CNPY1 – Protein canopy homolog 1, Homo sapiens

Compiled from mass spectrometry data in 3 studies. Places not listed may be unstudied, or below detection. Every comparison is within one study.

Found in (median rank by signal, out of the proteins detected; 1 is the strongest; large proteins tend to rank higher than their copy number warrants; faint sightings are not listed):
- PeTa cells [rank 1400 of 3700 (1 study)]
- WaGa cells (Homo sapiens with Merkel cell polyomavirus) [rank 1900 of 4200 (1 study)]
- Merkel cell carcinoma xenograft tumor (Homo sapiens with Mus musculus) [rank 5700 of 11000 (1 study)]

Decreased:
- TA shRNA knockdown vs wild type (10 days) [human MKL-1 Merkel cell carcinoma cells]: 1.9x (n=3)